Title: DPP10 (Dipeptidyl peptidase like 10) in Macaca fascicularis

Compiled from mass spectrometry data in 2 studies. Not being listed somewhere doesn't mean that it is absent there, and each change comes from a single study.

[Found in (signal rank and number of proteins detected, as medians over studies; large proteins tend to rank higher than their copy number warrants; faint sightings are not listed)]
- cerebral cortex	#940 of 5300 (1 study)
- spinal cord	#2700 of 5200 (1 study)

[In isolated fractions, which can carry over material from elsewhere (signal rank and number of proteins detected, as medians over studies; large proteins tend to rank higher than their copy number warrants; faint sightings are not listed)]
- cerebral cortex, synaptosomes	#1400 of 7900 (1 study)